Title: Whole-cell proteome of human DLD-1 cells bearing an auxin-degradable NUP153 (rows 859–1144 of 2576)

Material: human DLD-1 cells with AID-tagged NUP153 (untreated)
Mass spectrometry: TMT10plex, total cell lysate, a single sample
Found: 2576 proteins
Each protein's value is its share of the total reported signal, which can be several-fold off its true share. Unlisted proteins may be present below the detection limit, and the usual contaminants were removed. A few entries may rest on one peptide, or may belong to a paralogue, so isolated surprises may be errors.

CUL1: 150 ppm; RFC2: 150 ppm; CD55: 150 ppm; EIF3J: 150 ppm; PFKL: 150 ppm; LARP1: 150 ppm; NOL6: 150 ppm; NKRF: 150 ppm; LIG1: 150 ppm; NCAPH: 150 ppm.
NT5E: 150 ppm; PHF6: 150 ppm; MRPL1: 140 ppm; EIF4E: 140 ppm; ZC3H14: 140 ppm; PCNP: 140 ppm; ABCD3: 140 ppm; ZYX: 140 ppm; GTPBP4: 140 ppm; RBBP4: 140 ppm.
ARGLU1: 140 ppm; WDR3: 140 ppm; SNRPD3: 140 ppm; NUP205: 140 ppm; MYO18A: 140 ppm; CSNK1A1: 140 ppm; SAFB2: 140 ppm; SUMO1: 140 ppm; RHOG: 140 ppm; YTHDF2: 140 ppm.
POLD1: 140 ppm; ATP5F1D: 140 ppm; YTHDC1: 140 ppm; UACA: 140 ppm; LGALS3BP: 140 ppm; CASK: 140 ppm; MTDH: 140 ppm; WDR82: 140 ppm; DNAJA1: 140 ppm; CAPZA2: 140 ppm.
CDC5L: 140 ppm; MRE11: 140 ppm; SNRPE: 140 ppm; OCLN: 140 ppm; RNPS1: 140 ppm; GRN: 140 ppm; HELLS: 140 ppm; ADRM1: 140 ppm; NOP10: 140 ppm; SRRM1: 140 ppm.
POF1B: 130 ppm; SPAG9: 130 ppm; THOC2: 130 ppm; SCRIB: 130 ppm; NUP98: 130 ppm; PODXL: 130 ppm; SLK: 130 ppm; EML4: 130 ppm; SNRPD1: 130 ppm; ABCF2: 130 ppm.
AFDN: 130 ppm; DNAJC9: 130 ppm; PPIG: 130 ppm; NMT1: 130 ppm; FHL2: 130 ppm; UTP4: 130 ppm; RNF20: 130 ppm; GIPC1: 130 ppm; ZRANB2: 130 ppm; CPSF3: 130 ppm.
PRKAR1A: 130 ppm; CBFB: 130 ppm; HNRNPLL: 130 ppm; CIRBP: 130 ppm; RRBP1: 130 ppm; FAM120A: 130 ppm; WDHD1: 130 ppm; EMC1: 130 ppm; EPB41L1: 130 ppm; UTP15: 130 ppm.
SMARCE1: 130 ppm; PRKRA: 130 ppm; NEDD8: 130 ppm; UCHL5: 130 ppm; CSTF2: 130 ppm; NCAPG: 130 ppm; ARF4: 130 ppm; WDR77: 130 ppm; USP10: 120 ppm; AP1B1: 120 ppm.
RPA2: 120 ppm; RBM10: 120 ppm; BAG3: 120 ppm; TP53BP1: 120 ppm; THOC1: 120 ppm; CHTOP: 120 ppm; CPSF1: 120 ppm; RAB10: 120 ppm; PCM1: 120 ppm; CPSF6: 120 ppm.
LEMD3: 120 ppm; EDC4: 120 ppm; WBP11: 120 ppm; UFD1: 120 ppm; PPIH: 120 ppm; DYNLL1: 120 ppm; NOL11: 120 ppm; CRYBG2: 120 ppm; NUP133: 120 ppm; LUZP1: 120 ppm.
SDCBP: 120 ppm; BAIAP2: 120 ppm; NXF1: 120 ppm; PIN4: 120 ppm; SF3A2: 120 ppm; TAX1BP1: 120 ppm; MPHOSPH10: 120 ppm; TXLNA: 120 ppm; RRS1: 120 ppm; EEF1E1: 120 ppm.
AP1G1: 120 ppm; EEF1A2: 120 ppm; HSPA14: 120 ppm; CD2BP2: 120 ppm; NPLOC4: 120 ppm; KDM3B: 120 ppm; CLPB: 120 ppm; RBM8A: 120 ppm; RFC3: 120 ppm; CDKN2AIP: 110 ppm.
ACTR1A: 110 ppm; EMD: 110 ppm; PWP2: 110 ppm; GOLGA2: 110 ppm; IST1: 110 ppm; SYMPK: 110 ppm; MAP4: 110 ppm; LAMB1: 110 ppm; ATP13A1: 110 ppm; KPNA6: 110 ppm.
CFL2: 110 ppm; GOLGA3: 110 ppm; CPSF2: 110 ppm; GIGYF2: 110 ppm; MSH2: 110 ppm; IK: 110 ppm; ARPC1A: 110 ppm; SRSF5: 110 ppm; POLR1C: 110 ppm; RFC5: 110 ppm.
KPNA4: 110 ppm; SART1: 110 ppm; STAU1: 110 ppm; CDC42BPB: 110 ppm; PHF5A: 110 ppm; PPFIBP1: 110 ppm; WFS1: 110 ppm; BUD31: 110 ppm; CMAS: 110 ppm; SMARCC1: 110 ppm.
GNAI2: 110 ppm; GAR1: 110 ppm; KLC2: 110 ppm; UTP6: 110 ppm; CRNKL1: 110 ppm; LYAR: 110 ppm; DNTTIP2: 100 ppm; PPP1CA: 100 ppm; NUP153: 100 ppm; NUP107: 100 ppm.
PQBP1: 100 ppm; SMARCC2: 100 ppm; NDUFS6: 100 ppm; RIF1: 100 ppm; NCBP2: 100 ppm; SAMM50: 100 ppm; PFKM: 100 ppm; LIG3: 100 ppm; EHD4: 100 ppm; CAMK2D: 100 ppm.
COPG2: 100 ppm; LIN7C: 100 ppm; RAB11FIP1: 100 ppm; TIAL1: 100 ppm; NCOA5: 100 ppm; ABI1: 100 ppm; SARG: 100 ppm; NUP160: 100 ppm; ATAD3A: 100 ppm; CRYBG1: 100 ppm.
EWSR1: 99 ppm; GTF2F1: 99 ppm; BAIAP2L1: 99 ppm; RAD23B: 99 ppm; FLOT1: 99 ppm; BYSL: 99 ppm; CPSF7: 98 ppm; FLOT2: 98 ppm; NFXL1: 98 ppm; PPP1R21: 98 ppm.
AKAP9: 97 ppm; MAK16: 97 ppm; FNDC3A: 97 ppm; KIF2A: 97 ppm; TWF2: 96 ppm; SLC16A1: 96 ppm; RBM22: 95 ppm; FAM98B: 95 ppm; DPYSL3: 95 ppm; PPP1CC: 95 ppm.
UHRF1: 95 ppm; TRMT112: 94 ppm; HMGA1: 94 ppm; GNL1: 94 ppm; MPRIP: 94 ppm; LIMS1: 94 ppm; SMARCB1: 93 ppm; DLG1: 93 ppm; RPL22L1: 93 ppm; SH3BP4: 92 ppm.
RAB35: 92 ppm; UTP14A: 92 ppm; TNS3: 92 ppm; DHX29: 92 ppm; PPIL4: 92 ppm; OGT: 91 ppm; USP39: 91 ppm; AATF: 91 ppm; DDX47: 91 ppm; ICAM1: 91 ppm.
WDR18: 91 ppm; HDAC2: 91 ppm; ARHGAP35: 91 ppm; YARS2: 91 ppm; DPY30: 91 ppm; CEMIP2: 91 ppm; ARRB1: 90 ppm; PDLIM7: 90 ppm; CDC42BPA: 90 ppm; SNRPC: 90 ppm.
EMG1: 90 ppm; EHHADH: 90 ppm; LSG1: 90 ppm; SEPHS1: 89 ppm; MDN1: 89 ppm; SLTM: 88 ppm; GPKOW: 88 ppm; PELP1: 88 ppm; NSA2: 88 ppm; ASH2L: 88 ppm.
EGFR: 88 ppm; RAC1: 86 ppm; BCAS2: 86 ppm; CYFIP1: 86 ppm; ZCCHC8: 86 ppm; PWP1: 86 ppm; GNAI3: 86 ppm; ITPRID2: 86 ppm; BMS1: 86 ppm; GTF3C1: 85 ppm.
SNX9: 85 ppm; WDR36: 85 ppm; RPRD2: 85 ppm; RSF1: 85 ppm; POLR1B: 85 ppm; SEC23A: 84 ppm; SYTL2: 84 ppm; NMD3: 84 ppm; ISOC1: 84 ppm; H1-0: 84 ppm.
SEC13: 84 ppm; NUP54: 83 ppm; MFAP1: 83 ppm; DDX54: 83 ppm; PRPF31: 83 ppm; DHX30: 83 ppm; HEXIM1: 83 ppm; CDCP1: 82 ppm; NUFIP2: 82 ppm; ITGB5: 82 ppm.
PICALM: 82 ppm; PYM1: 82 ppm; HBS1L: 81 ppm; WASF2: 81 ppm; CSTF1: 81 ppm; PELO: 81 ppm.